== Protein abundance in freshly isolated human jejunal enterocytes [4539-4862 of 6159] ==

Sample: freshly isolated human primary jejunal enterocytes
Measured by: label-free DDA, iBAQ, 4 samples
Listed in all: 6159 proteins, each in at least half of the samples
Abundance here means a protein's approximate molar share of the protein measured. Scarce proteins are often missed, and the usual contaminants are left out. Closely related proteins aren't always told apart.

Gene	Share (ppm)	Found in
USP24	2.5	4/4
PRPF38B	2.5	4/4
ELOVL5	2.5	4/4
APTX	2.5	4/4
IPO13	2.5	3/4
NEDD4L	2.5	4/4
TMEM201	2.5	4/4
USP4	2.5	4/4
PGS1	2.5	2/4
AAR2	2.5	4/4
TAPT1	2.5	3/4
NSUN5	2.5	3/4
ABCG8	2.5	4/4
NT5E	2.5	4/4
LRATD1	2.5	2/4
GGH	2.5	4/4
AFG2B	2.5	3/4
Nfyb	2.5	3/4
TMEM186	2.4	2/4
WDR45	2.4	4/4
JMJD6	2.4	4/4
LRRC41	2.4	4/4
NOLC1	2.4	4/4
FYB1	2.4	4/4
ANKRD35	2.4	2/4
STX18	2.4	4/4
GPR107	2.4	3/4
MCM4	2.4	3/4
SMARCA2	2.4	4/4
SF3A2	2.4	4/4
ZDHHC3	2.4	2/4
RFC5	2.4	4/4
MTG1	2.4	4/4
RPRD1A	2.4	3/4
GOPC	2.4	4/4
ABCC1	2.4	4/4
SYMPK	2.4	4/4
IGHG4	2.4	3/4
IREB2	2.4	4/4
Fntb	2.4	3/4
TOMM34	2.4	3/4
SUPT6H	2.4	4/4
BCAS1	2.4	4/4
SGK2	2.4	3/4
PLEK2	2.4	4/4
PCSK5	2.4	4/4
PAXBP1	2.4	4/4
DNAJC2	2.4	4/4
DDX41	2.4	4/4
NMNAT3	2.4	3/4
SLC26A2	2.4	4/4
FYCO1	2.4	4/4
VIRMA	2.4	4/4
CNST	2.4	3/4
PNO1	2.4	3/4
HYCC2	2.4	4/4
FGD4	2.4	4/4
MYOF	2.4	4/4
NAT10	2.4	4/4
LYAR	2.3	4/4
TBK1	2.3	4/4
TSPYL1	2.3	3/4
TRAPPC9	2.3	4/4
FARP2	2.3	4/4
Pomgnt1	2.3	4/4
ZBTB7A	2.3	3/4
IPO8	2.3	4/4
PDS5A	2.3	4/4
RALGAPA2	2.3	4/4
SUN1	2.3	4/4
PAG1	2.3	4/4
DNAJA4	2.3	4/4
ASF1A	2.3	2/4
RENBP	2.3	2/4
AQP1	2.3	3/4
PDSS1	2.3	4/4
INSR	2.3	4/4
IKBKG	2.3	4/4
MRTO4	2.3	4/4
FERMT1	2.3	4/4
BICDL2	2.3	3/4
TMX3	2.3	4/4
VRK3	2.3	3/4
CAPN7	2.3	3/4
FRK	2.3	4/4
COA7	2.3	3/4
MAP7D1	2.3	4/4
HSD3B7	2.3	2/4
CNOT3	2.3	3/4
PRKAG2	2.3	3/4
PDZD8	2.3	4/4
LDHD	2.3	4/4
YLPM1	2.3	4/4
KIAA1217	2.3	4/4
RSPRY1	2.3	3/4
NMD3	2.3	4/4
TIA1	2.3	3/4
GATAD2B	2.3	3/4
AGFG2	2.2	2/4
PIK3CB	2.2	4/4
FTO	2.2	4/4
COPS7B	2.2	4/4
PHLPP2	2.2	4/4
FPGT	2.2	4/4
ZNF598	2.2	3/4
ACYP1	2.2	2/4
MCM6	2.2	4/4
ATP2B3	2.2	3/4
METTL16	2.2	4/4
SUDS3	2.2	3/4
MRE11	2.2	4/4
TRMT1L	2.2	4/4
RCCD1	2.2	2/4
ABCG5	2.2	2/4
PRRC2C	2.2	4/4
MAP3K2	2.2	4/4
RABGAP1	2.2	4/4
MED4	2.2	4/4
KCNAB2	2.2	4/4
IRAK4	2.2	4/4
Cpeb4	2.2	2/4
PSMG3	2.2	3/4
GTF3C2	2.2	4/4
PIGG	2.2	4/4
CRBN	2.2	4/4
B4GALT3	2.2	2/4
LENG9	2.2	2/4
ABCF2	2.2	4/4
PDSS2	2.2	3/4
CD44	2.2	3/4
AGO2	2.2	4/4
FKBP15	2.2	4/4
NUDT15	2.1	3/4
Zmat2	2.1	4/4
TAF8	2.1	4/4
ITIH1	2.1	2/4
ATRN	2.1	3/4
CLTCL1	2.1	2/4
Golga7	2.1	3/4
SCYL3	2.1	2/4
MED28	2.1	3/4
APOBEC3B	2.1	2/4
PLA2G4F	2.1	3/4
KLF3	2.1	3/4
RBBP5	2.1	3/4
KAT8	2.1	4/4
C1orf50	2.1	2/4
TRAPPC8	2.1	4/4
RABGEF1	2.1	4/4
PBRM1	2.1	4/4
DMAP1	2.1	4/4
RBCK1	2.1	3/4
AK4	2.1	3/4
PON3	2.1	3/4
YTHDC2	2.1	3/4
EXOC6	2.1	4/4
NOL9	2.1	3/4
GPN1	2.1	2/4
PPP1R21	2.1	4/4
FKBP9	2.1	3/4
SCAI	2.1	2/4
TBC1D5	2.1	4/4
SMYD5	2.1	3/4
Rsrc1	2.1	3/4
GOLGA3	2.1	4/4
VPS50	2.1	4/4
KNG1	2.1	4/4
HEATR3	2.1	4/4
MINK1	2.1	4/4
ARIH2	2.1	3/4
FCHSD1	2.1	3/4
CNKSR1	2	3/4
PELO	2	3/4
INTS9	2	3/4
HIF1AN	2	2/4
APOC1	2	2/4
SERPINC1	2	4/4
DNAJC10	2	3/4
GTPBP6	2	3/4
MPG	2	3/4
RASA1	2	4/4
NUFIP2	2	4/4
RBM6	2	4/4
C2orf72	2	2/4
CTR9	2	4/4
IGHG2	2	3/4
OAS2	2	3/4
UBE4B	2	3/4
ALDH1A3	2	3/4
MTOR	2	4/4
RRP8	2	3/4
TMEM53	2	2/4
UEVLD	2	4/4
RBM34	2	3/4
AGAP1	2	4/4
FRMD8	2	2/4
SIPA1L3	2	4/4
HAUS5	2	2/4
ASMTL	2	3/4
MAD1L1	2	4/4
ACAP1	2	3/4
PALM3	2	4/4
ZC3H4	2	4/4
NFKBIB	2	2/4
MFN1	2	4/4
TMEM9B	1.9	3/4
COQ8B	1.9	4/4
Ankrd28	1.9	3/4
SLFN5	1.9	4/4
CCDC186	1.9	4/4
CCDC93	1.9	4/4
SRSF8	1.9	4/4
TRIP11	1.9	4/4
PLEKHG3	1.9	4/4
PALS1	1.9	4/4
SENP3	1.9	3/4
TPSAB1/TPSB2	1.9	2/4
THOC5	1.9	4/4
CDKN2AIPNL	1.9	2/4
ULK3	1.9	2/4
EPB41L5	1.9	4/4
GPCPD1	1.9	4/4
FLRT3	1.9	2/4
WDR48	1.9	4/4
Msi2	1.9	4/4
DDX56	1.9	3/4
UBTD1/UBTD2	1.9	3/4
DOCK7	1.9	4/4
OSGIN1	1.9	3/4
MTHFR	1.9	3/4
PATJ	1.9	4/4
ELP1	1.9	4/4
ATP6V0D2	1.9	2/4
HERC2	1.9	3/4
VRK1	1.9	3/4
CCDC124	1.9	2/4
TELO2	1.9	3/4
OGA	1.9	4/4
TERF2	1.9	4/4
Tmem143	1.9	4/4
WNK3	1.9	4/4
PEDS1	1.9	3/4
MSTO1	1.9	2/4
OSBPL3	1.9	4/4
KEAP1	1.9	3/4
AFMID	1.9	2/4
EDC3	1.9	4/4
RRP9	1.9	3/4
ITPKC	1.9	4/4
CDKN1A	1.9	2/4
ALAS1	1.9	4/4
RIN1	1.9	2/4
MUC17	1.9	2/4
KDF1	1.9	3/4
RPL7L1	1.9	4/4
UBE2Q1	1.9	4/4
PKP4	1.9	4/4
APBB1IP	1.9	4/4
MZT2B	1.9	4/4
PHKA2	1.9	4/4
ECE1	1.8	4/4
RAB13	1.8	4/4
PLEKHJ1	1.8	2/4
CCNY	1.8	4/4
TNPO2	1.8	4/4
MTERF4	1.8	3/4
CRYM	1.8	4/4
VCPIP1	1.8	4/4
FLNA	1.8	4/4
ARHGAP32	1.8	4/4
SLC25A34	1.8	3/4
Yeats4	1.8	4/4
Ints14	1.8	4/4
POGLUT3	1.8	4/4
POLD2	1.8	3/4
Tsc22d2	1.8	2/4
TRIM24	1.8	4/4
COMMD7	1.8	3/4
WDR7	1.8	4/4
LMAN2L	1.8	3/4
BLVRA	1.8	4/4
HECA	1.8	3/4
TFB2M	1.8	3/4
GIT2	1.8	4/4
LARP7	1.8	4/4
ATXN2	1.8	4/4
KIAA1143	1.8	4/4
POM121C	1.8	3/4
TNS1	1.8	4/4
EPHA1	1.8	3/4
WRNIP1	1.8	2/4
NGDN	1.8	4/4
Srek1	1.8	2/4
SLC12A2	1.8	4/4
TRIM36	1.8	4/4
SCAF8	1.8	4/4
TSPAN14	1.8	3/4
PON1	1.8	3/4
TBX3	1.8	3/4
DNTTIP1	1.8	4/4
MED15	1.8	3/4
NRDC	1.8	4/4
RSRC2	1.8	4/4
METTL3	1.8	4/4
LDLRAP1	1.8	4/4
NMRAL1	1.8	3/4
MDK	1.8	3/4
TUBGCP3	1.8	4/4
THOP1	1.8	4/4
PALLD	1.8	4/4
HEATR5A	1.8	4/4
Sgk3	1.8	3/4
AKT1	1.8	4/4
AZGP1	1.8	3/4
ZFYVE1	1.7	4/4
TCAF1	1.7	3/4
GTF2E1	1.7	4/4
MYO1F	1.7	3/4
WDR33	1.7	4/4
ATP2A3	1.7	4/4
WNK1	1.7	4/4
PM20D2	1.7	3/4
MED23	1.7	4/4
DDX55	1.7	3/4